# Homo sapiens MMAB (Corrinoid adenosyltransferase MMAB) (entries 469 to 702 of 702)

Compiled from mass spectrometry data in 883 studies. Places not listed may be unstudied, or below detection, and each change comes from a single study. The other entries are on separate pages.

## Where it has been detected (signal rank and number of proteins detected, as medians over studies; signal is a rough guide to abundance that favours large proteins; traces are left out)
  NCI-H1568 cells	no. 3900 of 7200 (1 study)
  SUM159PT cells	no. 3600 of 6000 (4 studies, 2900 to 4400)
  CD4+CCR6+ T cells	no. 3200 of 5000 (1 study)
  pluripotent stem cells	no. 3500 of 5600 (1 study)
  NB4 cells	no. 3600 of 6000 (1 study)
  HFFF-TERT fibroblasts (Homo sapiens with Human betaherpesvirus 5)	no. 3900 of 7000 (2 studies, 3800 to 3900)
  HepAD38 cells	no. 3100 of 4400 (1 study)
  HCCLM3 cells	no. 3500 of 5800 (1 study)
  HFFF2 cells (Homo sapiens with Human betaherpesvirus 5)	no. 3800 of 6800 (1 study)
  cardiac endothelial cells	no. 4300 of 8400 (1 study)
  A549 cells (Homo sapiens with Simian adenovirus Y25 with Severe acute respiratory syndrome coronavirus 2)	no. 3700 of 6400 (1 study)
  HEL cells	no. 3400 of 5500 (1 study)
  MDA-MB-231 cells	no. 3500 of 5700 (13 studies, middle half 2800 to 4200)
  renal proximal tubular epithelial cells (Homo sapiens with BK polyomavirus)	no. 4100 of 7500 (1 study)
  naive T cells	no. 3500 of 5400 (1 study)
  pancreatic tumor	no. 4300 of 8200 (2 studies, 4000 to 4500)
  iPSC-derived retinal pigment epithelium	no. 4100 of 7600 (1 study)
  mammary xenograft tumor (Homo sapiens with Mus musculus)	no. 4300 of 8100 (1 study)
  placenta barrier model	no. 4100 of 7200 (1 study)
  kidney endothelial cells	no. 4400 of 8500 (1 study)
  HFFF-TERT fibroblasts (Homo sapiens with human cytomegalovirus)	no. 3600 of 5800 (1 study)
  UM-UC-3 cells	no. 3400 of 5200 (1 study)
  glioblastoma cells	no. 4100 of 7200 (3 studies, 2900 to 4200)
  CaOV3 cells	no. 3400 of 5000 (1 study)
  fibroblasts (Homo sapiens with Murine respirovirus)	no. 4200 of 7300 (1 study)
  NCI-H1975 cells	no. 4400 of 7900 (1 study)
  pancreatic stroma	no. 3600 of 5300 (1 study)
  white matter	no. 4100 of 6900 (1 study)
  SaOS-2 cells	no. 4100 of 7000 (1 study)
  Merkel cell carcinoma xenograft tumor (Homo sapiens with Mus musculus)	no. 5100 of 11000 (1 study)
  mesenchymal stem cells	no. 4100 of 6800 (3 studies, 1900 to 4600)
  osteoblasts	no. 4200 of 7100 (1 study)
  IGROV1 cells	no. 3600 of 5200 (1 study)
  peripheral blood leukemia cells	no. 3800 of 5600 (3 studies, 3600 to 3800)
  UT-7 cells	no. 3800 of 5900 (1 study)
  luminal progenitor cells	no. 3800 of 5800 (1 study)
  U2OS cells	no. 4700 of 8700 (3 studies, 4600 to 5900)
  breast	no. 4300 of 7300 (1 study)
  vertebra	no. 3800 of 5700 (1 study)
  MRC-5 cells	no. 3900 of 5900 (1 study)
  1BR3-hTERT cells	no. 4400 of 7400 (1 study)
  lung endothelial cells	no. 4700 of 8500 (1 study)
  brain endothelial cells	no. 4800 of 8500 (1 study)
  mesangial cells	no. 4300 of 6800 (1 study)
  blood outgrowth endothelial cells	no. 4800 of 8300 (1 study)
  OV81.2 cells	no. 4500 of 7200 (1 study)
  SET-2 cells	no. 4100 of 5900 (1 study)
  embryoid bodies	no. 4500 of 7200 (1 study)
  MRC-5 cells (Homo sapiens with Simian adenovirus Y25 with Severe acute respiratory syndrome coronavirus 2)	no. 4100 of 5900 (1 study)
  OCI-AML5 cells	no. 4100 of 5900 (1 study)
  osteosarcoma cells	no. 4500 of 7100 (1 study)
  NALM-6 cells	no. 4800 of 8100 (1 study)
  EOL-1 cells	no. 4100 of 5900 (1 study)
  iPSC-derived midbrain progenitor cells	no. 4400 of 6700 (1 study)
  endothelial colony forming cells	no. 4900 of 8300 (1 study)
  A2780 cells	no. 4800 of 7600 (2 studies, 4700 to 4900)
  midbrain organoids	no. 4300 of 6300 (1 study)
  trophectoderm-like cells	no. 5200 of 8600 (1 study)
  LM2 cells	no. 4800 of 7400 (1 study)
  LS1034 cells	no. 5100 of 7900 (1 study)
  hippocampal graft (Homo sapiens with Mus musculus)	no. 5100 of 7600 (1 study)
  IMR-90 cells	no. 5400 of 8100 (1 study)

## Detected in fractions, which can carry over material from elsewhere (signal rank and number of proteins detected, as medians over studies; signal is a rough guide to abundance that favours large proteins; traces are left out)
  liver, mitochondria	no. 60 of 520 (1 study)
  HEK293T cells, mitochondria	no. 310 of 2800 (3 studies, 260 to 700)
  liver, low-speed pellet	no. 410 of 3600 (1 study)
  K562 cells, mitochondria soluble fraction	no. 360 of 2200 (1 study)
  MCF7 cells, membrane and organelle fraction	no. 380 of 1800 (1 study)
  HEK293F cells, microsomes	no. 600 of 3500 (1 study)
  SH-SY5Y cells, mitochondria	no. 630 of 3000 (1 study)
  T47D cells, mitochondria	no. 550 of 2100 (1 study)
  HEK293 cells, mitochondria	no. 710 of 2900 (7 studies, 490 to 810)
  HEK293F cells, cytoplasm	no. 1300 of 5700 (1 study)
  LAPC-4 cells, extracellular vesicles	no. 1400 of 5600 (1 study)
  glioblastoma cells, mitochondria-associated membranes	no. 1800 of 7500 (1 study)
  engineered vascular tissue, soluble extract	no. 2200 of 8100 (1 study)

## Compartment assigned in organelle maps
  mitochondrion	U2OS cells, NCI-H1975 cells, NCI-H2009 cells, NCI-H727 cells, Flp-In 293 cells, MRC-5 cells, fibroblasts, liver, SGBS adipocytes, THP-1 cells, iNeurons, iPSC-CMs, CFBE41o- cells, A549 cells
  mitochondrial matrix	HEK293 cells, HCC827 cells, MCF7 cells, NCI-H322 cells, U251 cells

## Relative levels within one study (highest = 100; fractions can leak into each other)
  LCC2 cells 100, SK-BR-3 cells 84, MCF7 cells 79, HCC70 cells 77, down to HCC1569 cells 37
  T47D cells 100, HCC1419 cells 62, MCF7 cells 59, CAL-51 cells 39, down to SUM149PT cells 23
  SUM185PE cells 100, HCC1937 cells 73, HCC2157 cells 67, MDA-MB-468 cells 56, down to MDA-MB-231 cells 39
  hepatocytes 100, liver sinusoidal endothelial cells 10, Kupffer cells 7, hepatic stellate cells 6
  ML-2 cells 100, HL-60 cells 68, MOLM-13 cells 52, RS4;11 cells 45, down to MM6 cells 3
  SK-MEL-3 cells 100, SH-4 cells 95, A375 cells 68, G-361 cells 49, down to SK-MEL-1 cells 34
  COG-LL-394h cells 100, Kasumi-10 cells 99, TMD5 cells 83, ALL-PO cells 82, down to PEER cells 21
  adipocytes 100, white adipose tissue 80, stromal vascular fraction 35
  HEK293T cells 100, RPE1 cells 49, HCT116 cells 29, U2OS cells 15
  HuH-1 cells 100, Huh7 cells 94, PH5CH hepatocytes 73, SNU-387 cells 70, down to SNU-182 cells 7
  MCF7 cells 100, K562 cells 74, A431 cells 73, SK-MEL-2 cells 62, down to NCI-H1975 cells 14
  Panc 10.05 cells 100, PANC-1 cells 34, AsPC-1 cells 26, HPAC cells 21, down to SW1990 cells 1
  LNCaP cells 100, GAMG cells 70, MCF7 cells 34, A549 cells 19, down to U2OS cells 4
  HuH-1 cells 100, Huh7 cells 93, PH5CH cells 72, SNU-387 cells 69, down to SNU-182 cells 7
  GIN28 cells 100, astrocytes 83, GIN31 cells 63, GIN8 cells 19
  astrocytes membranes 100, GIN28 cells membranes 84, GIN31 cells membranes 35, GIN8 cells membranes 21
  T47D cells mitochondria 100, MCF-12F cells mitochondria 3, MDA-MB-231 cells mitochondria 2
  MCF10A cells 100, BT-549 cells 26, MDA-MB-231 cells 4
  fractions of HEK293T cells: SEC61b-positive ER membrane vesicles 100, whole 93, microsomes 42
  fractions of MDA-MB-231 cells: motile vesicles 100, blebbisomes 49, large extracellular vesicles 29, small extracellular vesicles 6

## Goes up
  human 1BR3-hTERT immortalized fibroblasts | 6 Gy irradiation (48 h) vs untreated, in PBRM1 knockout cells | 1.4-fold (n=2)
  human A375 melanoma cells | vemurafenib (24 h) vs untreated | 1.5-fold (n=3)
  adrenal gland tissue from children | adrenocortical tumour vs normal adrenal tissue | 3-fold (n=32)
  primary B cells isolated from human peripheral blood and cultured | EBV infection (2 days) vs uninfected | 1.4-fold (n=3)
  primary B cells isolated from human peripheral blood and cultured | EBV infection (4 days) vs uninfected | 1.8-fold (n=3)
  primary B cells isolated from human peripheral blood and cultured | EBV infection (7 days) vs uninfected | 2.1-fold (n=3)
  primary B cells isolated from human peripheral blood and cultured | EBV infection (14 days) vs uninfected | 1.9-fold (n=3)
  primary B cells isolated from human peripheral blood and cultured | EBV infection (28 days) vs uninfected | 1.8-fold (n=3)
  primary human coronary artery endothelial cells cultured for 7 days | 1% O2 vs 20% O2 for 7 days | 2.7-fold (n=5)
  10-week cortical organoids differentiated from human induced pluripotent stem cells vs human induced pluripotent stem cells (UCLiOO017-A-1 line) | cortical organoids (IDMA medium) vs undifferentiated iPSCs | 3.2-fold (n=3)
  10-week cortical organoids differentiated from human induced pluripotent stem cells vs human induced pluripotent stem cells (UCLiOO017-A-1 line) | cortical organoids (BrainPhys medium) vs undifferentiated iPSCs | 2.5-fold (n=3)
  cultured human cells | STM METTL3 inhibitor vs DMSO | 1.5-fold (n=4)
  normal human dermal fibroblasts cultured in vitro | conversion into adipocyte-like cells vs non-converted fibroblasts | 8.6-fold (n=6)
  human neocortex-derived neuroepithelial stem cell cultures | 30 days of differentiation vs undifferentiated stem cells | 5.5-fold (n=3)
  human neocortex-derived neuroepithelial stem cell cultures | 90 days of differentiation vs undifferentiated stem cells | 2.2-fold (n=3)
  human neocortex-derived neuroepithelial stem cell cultures | 120 days of differentiation vs undifferentiated stem cells | 1.6-fold (n=2)
  adipocytes differentiated in culture from stromal vascular fraction cells of human subcutaneous adipose tissue | rosiglitazone vs solvent control | 9.1-fold (n=7)
  human Hap1 cells | chloroquine vs untreated, both DDI2 knockout | 1.4-fold (n=2)
  human HCT116 colorectal cancer cells | CSC-enriched spheroids in serum-free 3D culture vs adherent parental cells in serum-containing medium | 2.9-fold (n=3)
  human induced pluripotent stem cells undergoing hepatogenic differentiation | day 12 of hepatogenic differentiation vs day 0 undifferentiated | 2.9-fold (n=4)
  human induced pluripotent stem cells undergoing hepatogenic differentiation | day 12 of HC3X differentiation vs day 0 undifferentiated | 5.3-fold (n=4)
  human induced pluripotent stem cells undergoing hepatogenic differentiation | day 20 of HC3X differentiation vs day 0 undifferentiated | 4.9-fold (n=4)
  human HL-60 acute myeloid leukemia cells | venetoclax-azacitidine resistant subline vs parental | 1.8-fold (n=4)
  human HMC3 microglial cells | narciclasine (24 h) vs DMSO | 1.9-fold (n=3)
  human HMC3 microglial cells | Torin2 (24 h) vs DMSO | 1.8-fold (n=3)
  human imBMEP-A immortalized bone marrow erythroid progenitor cells | day 7 vs day 0 of differentiation | 2.9-fold (n=8)
  NP-40-insoluble fraction of human IMR90 lung fibroblasts | replicative senescent vs proliferative | 2.2-fold (n=4)
  proliferative early-passage human IMR90 lung fibroblasts | serum starvation (0.01% FBS, 1 day) vs complete medium | 3-fold (n=3)
  H9 human embryonic stem cells differentiating into induced neurons by NGN2 induction | day 2 vs day 0 of neuronal differentiation | 1.5-fold (n=2)
  H9 human embryonic stem cells differentiating into induced neurons by NGN2 induction | day 4 vs day 0 of neuronal differentiation | 1.6-fold (n=2)
  H9 human embryonic stem cells differentiating into induced neurons by NGN2 induction | day 6 vs day 0 of neuronal differentiation | 1.8-fold (n=2)
  H9 human embryonic stem cells differentiating into induced neurons by NGN2 induction | day 8 vs day 0 of neuronal differentiation | 2.1-fold (n=2); this study has 2 more such comparisons
  human iPSC-derived NGN2-induced glial-free excitatory neurons (igNeurons) differentiated from iPSCs | day 40 neurons vs undifferentiated iPSCs | 2-fold (n=3)
  human iPSC-derived cells carrying doxycycline-inducible NGN2, cultured feeder-free | day 7 of neuronal induction vs undifferentiated iPSCs | 1.8-fold (n=3)
  human iPSC-derived cells carrying doxycycline-inducible NGN2, cultured feeder-free | day 14 of neuronal induction vs undifferentiated iPSCs | 2.2-fold (n=3)
  human iPSC-derived cardiomyocytes | day 60 vs day 5 of maturation, wild type | 5.7-fold (n=3)
  human iPSC-derived cardiomyocytes | day 60 vs day 5 of maturation, cTnC D65A mutant | 2.9-fold (n=3)
  human iPSC-derived endothelial cells vs human induced pluripotent stem cells | iPSC-derived endothelial cells (day 21) vs undifferentiated iPSCs | 3.3-fold (n=3)
  human induced pluripotent stem cells differentiated into keratinocytes in culture | day 17 of differentiation vs day 0 | 2.1-fold (n=5)
  human KOLF2.1J iPSCs differentiated into neurons in culture | day 21 of neuronal differentiation vs undifferentiated iPSCs | 1.5-fold (n=5)
  human NGN3-inducible iPSC-derived neurons (NGN3m line) differentiated in culture | day 5 vs day 0 of doxycycline-induced NGN3 differentiation | 1.7-fold (n=3)
  human NGN3-inducible iPSC-derived neurons (NGN3m line) differentiated in culture | day 5 vs day 3 of doxycycline-induced NGN3 differentiation | 1.6-fold (n=3)
  human Ff-I01 iPSCs differentiated into hepatocyte-like cells in 2D culture | day 7 of differentiation vs day 0 iPSCs | 1.3-fold (n=3)
  human Ff-I01 iPSCs differentiated into hepatocyte-like cells in 2D culture | day 11 of differentiation vs day 0 iPSCs | 1.5-fold (n=3)
  human Ff-I01 iPSCs differentiated into hepatocyte-like cells in 2D culture | day 13 of differentiation vs day 0 iPSCs | 3.1-fold (n=3)
  human Ff-I01 iPSCs differentiated into hepatocyte-like cells in 2D culture | day 17 of differentiation vs day 0 iPSCs | 5.2-fold (n=2)
  human Ff-I01 iPSCs differentiated into hepatocyte-like cells in 2D culture | day 21 of differentiation vs day 0 iPSCs | 2.2-fold (n=3)
  immortalized human KM155C25 skeletal muscle satellite cells | differentiation day 3 (72 h) vs proliferating myoblasts (day -1) | 1.6-fold (n=3)
  immortalized human KM155C25 skeletal muscle satellite cells | differentiation day 4 (96 h) vs proliferating myoblasts (day -1) | 2.2-fold (n=3)
  RNA-crosslinked protein interphase (OOPS) from human KU812 cells | RUNX1 depletion vs control | 2-fold (n=3)
  fresh-frozen tumour tissue from patients with liver or bile duct cancers | hepatocellular carcinoma vs intrahepatic cholangiocarcinoma on normal liver | 7.8-fold (n=6)
  human LNCaP cells | compound T (48 h) vs DMSO | 1.5-fold (n=3)
  human MDA-MB-231 breast cancer cells | palbociclib (7 days) vs DMSO, in serum-containing medium | 2.3-fold (n=2)
  human MDA-MB-231 breast cancer cells | palbociclib (7 days) vs DMSO, serum-free medium for the last 24 h | 1.9-fold (n=3)
  human MM.1S multiple myeloma cells | E14 (1 µM, 18 h) vs DMSO | 1.7-fold (n=4)
  primary human myotubes differentiated in culture from skeletal muscle myoblasts in serum-free medium | IGF1 supplementation vs none, day 3 of differentiation | 1.6-fold (n=4)
  primary human myotubes differentiated in culture from skeletal muscle myoblasts in serum-free medium | IGF1 supplementation vs none, day 5 of differentiation | 1.8-fold (n=4)
  primary human myotubes differentiated in culture from skeletal muscle myoblasts in serum-free medium | IGF1 supplementation vs none, day 9 of differentiation | 1.6-fold (n=4)
  primary human myotubes differentiated in culture from skeletal muscle myoblasts in serum-free medium | day 10 vs day 1 of differentiation, without IGF1 | 3.3-fold (n=4)
  primary human myotubes differentiated in culture from skeletal muscle myoblasts in serum-free medium | day 10 vs day 1 of differentiation, with IGF1 | 5.2-fold (n=4)
  human NCI-H2030 lung cancer cells | CDS2 knockout vs control sgRNA | 1.5-fold (n=4)
  human OMM2.5 uveal melanoma cells expressing Cas9 with a doxycycline-inducible CDS2 sgRNA | doxycycline-induced CDS2 knockout vs DMSO vehicle | 1.8-fold (n=3)
  human high-grade serous ovarian cancer cells | BCL2 inhibitor (72 h) vs DMSO | 1.7-fold (n=3)
  human high-grade serous ovarian cancer cells | MEK inhibitor (72 h) vs DMSO | 1.5-fold (n=3)
  pancreatic cells differentiated in vitro from human embryonic stem cell line HUES8 | day 59 duct-like organoids vs day 13 pancreatic progenitors | 2.1-fold (n=3)
  human PaTu-8988T pancreatic cancer cells | 5 uM brequinar (24 h) vs DMSO | 1.4-fold (n=3)
  human PC3 cells | compound T (48 h) vs DMSO | 1.6-fold (n=3)
  human ReNcell neural stem cells differentiated into neurons | day 18 vs day 0 of neuronal induction, 2D culture | 1.8-fold (n=2)
  human SH-SY5Y neuroblastoma cells | differentiated vs undifferentiated, wild type | 2.1-fold (n=3)
  human SH-SY5Y neuroblastoma cells | differentiation for 10 days vs undifferentiated, wild type | 3.2-fold (n=3)
  vastus lateralis skeletal muscle of adult men | long-term endurance training vs untrained, in men | 1.6-fold (n=9)
  human SU-DHL-6 diffuse large B cell lymphoma cells | DOT1L inhibitor plus EZH2 inhibitor vs DMSO | 1.5-fold (n=4)
  human SW620 colorectal adenocarcinoma cells vs human SW480 colorectal adenocarcinoma cells | SW620 vs SW480 cells | 1.4-fold (n=3)
  PMA-differentiated human THP-1 macrophages | MVA infection (12 h) vs mock-infected (12 h) | 1.7-fold (n=2)
  PMA-differentiated human THP-1 macrophages | MVA infection with cytosine arabinoside (12 h) vs mock-infected (12 h) | 1.6-fold (n=2)
  human naive pluripotent stem cells differentiated in 2D culture toward trophectoderm | 2% DMSO vs N2B27 medium without DMSO | 1.7-fold
  human UM-Chor1 chordoma cells expressing Cas9 | TBXT-inhibiting DARPin D4 vs control DARPin E3_5, both with non-targeting sgRNA | 1.6-fold (n=3)
  human UM-Chor1 chordoma cells expressing Cas9 | TBXT-inhibiting DARPin D4 vs control DARPin E3_5, both with IGFBP3 knockout | 1.5-fold (n=3)
  human WERI-RB1 retinoblastoma cells | etoposide-resistant WERI-ETOR vs parental WERI-RB1 | 2.1-fold (n=5)

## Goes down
  brain tissue from human donors | c9+FTLD-TDP vs healthy control | 1.7-fold (n=10)
  human BT-549 breast cancer cells vs human MCF-10A breast epithelial cells | BT-549 triple-negative breast cancer cells vs non-tumorigenic MCF-10A cells | 3.8-fold (n=9)
  human neural stem cells differentiated in culture for 14 days vs human neural stem cells in culture | 14 days of differentiation (PBS) vs undifferentiated | 1.5-fold (n=3)
  embryoid bodies differentiated from human HS980 embryonic stem cells vs human HS980 embryonic stem cells | embryoid body differentiation vs undifferentiated stem cells | 1.6-fold (n=3)
  esophageal biopsies from humans | Barrett's esophagus vs normal esophagus | 2-fold (n=5)
  microdissected parenchymal regions of pancreas from pancreatic ductal adenocarcinoma patients | neoplastic parenchyma vs histologically healthy acinar parenchyma | 1.8-fold (n=9)
  patient-derived GNS166 glioma stem cells cultured as adherent neural stem cell cultures | 5 µM FRB44 vs untreated | 1.7-fold (n=4)
  patient-derived GNS166 glioma stem cells cultured as adherent neural stem cell cultures | 5 µM FRB56 vs untreated | 1.5-fold (n=4)
  mitochondria isolated from human HEK293 cells | GTPBP8 knockout vs wild type | 1.9-fold (n=3)
  human HEK293 cells | COX6B1 knockout vs wild type | 1.8-fold (n=3)
  human HEK293 cells | ATP5F1B knockout vs wild type | 1.7-fold (n=3)
  human HEK293 cells | SDHA knockout vs control | 1.7-fold (n=3)
  hepatic progenitor cells (day 9 of differentiation) derived from human embryonic stem cells | HNF4A DNA-binding domain deletion vs wild type, at day 9 | 3.3-fold (n=4)
  immature hepatocytes (day 16 of differentiation) derived from human embryonic stem cells | HNF4A DNA-binding domain deletion vs wild type, at day 16 | 2.6-fold (n=4)
  human HL-60 clone 15 cells | sodium butyrate (0.5 mM, 5 days) vs undifferentiated | 1.8-fold (n=4)
  human HL-60 clone 15 cells | sodium butyrate plus IL-5 (5 days) vs undifferentiated | 2.1-fold (n=4)
  human K029A melanoma cells | chronic BRAF-inhibitor resistant vs parental, both DMSO-treated | 1.6-fold (n=3)
  lysosomes isolated by Lyso-IP from human K562 CRISPRi cells (total lysosomal extract) | MYLIP knockdown vs non-targeting control | 2.3-fold (n=3)
  human K562 cells stably transduced with a lentiviral vector | LIN28A overexpression vs empty vector | 1.3-fold (n=3)
  liver tissue from patients with hepatocellular carcinoma | hepatocellular carcinoma tumor vs adjacent non-tumor tissue | 2.4-fold (n=124)
  liver tissue of hepatocellular carcinoma patients | hepatocellular carcinoma tumor vs matched adjacent non-tumor tissue | 1.8-fold (n=8)
  RIPA-soluble protein fraction of human liver tissue | severe alcohol-related hepatitis vs healthy liver | 5.1-fold (n=11)
  RIPA-soluble protein fraction of human liver tissue | alcohol-related cirrhosis vs healthy liver | 3.4-fold (n=11)
  laser-microdissected cells from FFPE lymph node tissue of a patient with composite lymphoma | classical Hodgkin lymphoma cells vs small lymphocytic lymphoma cells | 2.9-fold (n=4, technical repeats)
  human MDA-MB-231 triple-negative breast cancer cells | TR-57 (150 nM, 48 h) vs DMSO vehicle | 5.2-fold (n=11)
  human MDA-MB-231 breast cancer cells vs human MCF-10A breast epithelial cells | MDA-MB-231 triple-negative breast cancer cells vs non-tumorigenic MCF-10A cells | 27-fold (n=9)
  formalin-fixed paraffin-embedded pancreas tissue from people | pancreatic ductal adenocarcinoma vs normal | 1.6-fold (n=9)
  human PC3 prostate cancer cells vs human RWPE-1 benign prostate epithelial cells | PC3 prostate cancer cells vs benign RWPE-1 cells, both in MEM | 5.6-fold (n=3)
  human PSN1 pancreatic cancer cells | JNJ-64619178 plus indisulam (96 h) vs DMSO | 1.5-fold (n=8)
  human RD embryonal rhabdomyosarcoma cells | STAU1 knockdown vs control | 1.6-fold (n=3)
  human SH-SY5Y neuroblastoma cells | FT671 vs DMSO, undifferentiated | 2.4-fold (n=3)
  human U-2 OS osteosarcoma cells | IFN-γ (24 h) vs untreated control at 24 h | 5.7-fold (n=3)
  human WI-38 fibroblast cells | aging vs control | 2.1-fold

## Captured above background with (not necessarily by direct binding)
  streptavidin pull-downs of biotinylated proteins from mitochondria of human HEK293 Flp-In T-REx cells expressing BirA* fusions | GTPBP8-BirA* vs mitochondrial targeting sequence-BirA* control | 3.3-fold (n=3)
  pull-downs with recombinant AMP-Rlig1 from lysates of human HEK293 Rlig1-knockout cells vs pull-downs with beads alone from lysates of human HEK293 Rlig1-knockout cells | AMP-Rlig1 pull-down vs bead control, unstressed cells | 7.3-fold (n=3)
  pull-downs with recombinant K57A-Rlig1 from lysates of human HEK293 Rlig1-knockout cells vs pull-downs with beads alone from lysates of human HEK293 Rlig1-knockout cells | K57A-Rlig1 pull-down vs bead control, unstressed cells | 3.9-fold (n=3)
  antibody-guided proximity-labeling pull-downs from human HEK293T cells | anti-SSBP1 antibody vs control IgG | quantified only in SSBP1 antibody (n=3)
  Strep affinity pull-downs from human HEK293T cells | TwinStrep-AMPK alpha1 pull-down vs vector control pull-down | 870-fold (n=3)
  anti-SOX11 or IgG co-immunoprecipitations from formaldehyde-crosslinked human JeKo-1 mantle cell lymphoma cells | SOX11 antibody pull-down vs IgG control | quantified only in JeKo-1 SOX11 IP (n=3)
  RNA-binding protein pull-downs from human Jurkat T cells co-incubated with EVs from RBE cells | EV RNA-tagged pull-down vs control, 5 h co-incubation | 4.5-fold (n=3)

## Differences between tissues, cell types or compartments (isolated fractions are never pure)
  Homo sapiens | primary adipocytes vs stromal vascular fraction | 2.6-fold higher (n=7)
  Homo sapiens CD4+ T cells | membrane/organelle fraction vs cytosol, resting cells | 7.5-fold higher (n=3)
  Homo sapiens | cultured fibroblasts vs cultured keratinocytes | 3.2-fold lower (n=5)
  Homo sapiens HEK293F cells | nuclear fraction vs cytoplasmic fraction | 7.2-fold lower (n=4)
  human HEK293T cells expressing cleavable epitope-tagged SEC61b | microsomes vs cell lysate | 2.3-fold lower (n=3)
  Homo sapiens | hepatic stellate cells vs hepatocytes | 17-fold lower (n=3)
  Homo sapiens | HepG2 cells vs PH5CH hepatocytes | 1.5-fold lower (n=3)
  Homo sapiens | HLE cells vs PH5CH hepatocytes | 1.6-fold lower (n=3)
  Homo sapiens | HUVECs vs iPSCs | 3.7-fold higher (n=3)
  Homo sapiens | liver sinusoidal endothelial cells vs hepatocytes | 9.9-fold lower (n=3)
  extracellular vesicles from human MDA-MB-231 breast cancer cells | MoVes vs small EVs | 16-fold higher (n=3)
  human neural stem cells | nucleus vs cytosol | 1.6-fold lower (n=4)
  Homo sapiens | hSYN1::dTomato+ neurons vs SOX2::EGFP+ progenitors at day 40 | 1.3-fold lower (n=3)
  Homo sapiens | PC3 vs 22RV1 cells, both vehicle controls in full medium | 14-fold lower (n=2)
  Homo sapiens | SCC-25 cells vs HSC-6 cells | 3.9-fold lower (n=3)
  Homo sapiens skeletal muscle | type II vs type I fibers, before training | 1.6-fold lower (n=12)
  Homo sapiens | whole adipose tissue vs stromal vascular fraction | 1.9-fold higher (n=7)

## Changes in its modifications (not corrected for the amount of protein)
  K51 acetylation (Q96EY8): human JJN3 multiple myeloma cells | KANSL2 knockout vs wild type | 1.9-fold lower (n=4)